Title: Danio rerio ap1b1 (AP complex subunit beta)

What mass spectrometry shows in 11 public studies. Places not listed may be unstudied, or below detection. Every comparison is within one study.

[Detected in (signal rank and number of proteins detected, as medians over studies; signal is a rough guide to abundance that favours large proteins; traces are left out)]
* gastrointestinal tract	rank 180 of 1700 (1 study)
* sperm	rank 580 of 4700 (1 study)
* PAC2 cells	rank 700 of 6400 (1 study)
* atrium	rank 640 of 5300 (1 study)
* ventricle	rank 720 of 5000 (1 study)
* larva	rank 850 of 6000 (1 study)
* liver	rank 930 of 5200 (1 study)
* larval trunk	rank 1200 of 5700 (1 study)
* eye	rank 870 of 2700 (1 study)
* embryo	rank 1400 of 5700 (2 studies, 1100 to 1700)
* testis	rank 730 of 1100 (1 study)